Title: RNF121 (Ring finger protein 121) in Canis lupus

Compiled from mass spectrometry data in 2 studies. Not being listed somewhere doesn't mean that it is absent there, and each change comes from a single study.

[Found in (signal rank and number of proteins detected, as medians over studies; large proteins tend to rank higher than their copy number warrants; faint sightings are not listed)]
endothelial colony-forming cells | #3000 of 7200 (1 study)

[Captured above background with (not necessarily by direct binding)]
anti-GFP pull-downs from MDCK-C7 cells expressing tagged human claudins or GFP; claudin 12 pull-down vs GFP alone: 2.4-fold (n=4)
anti-GFP pull-downs from MDCK-C7 cells expressing tagged human claudins or GFP; claudin 5 pull-down vs GFP alone: 2.2-fold (n=4)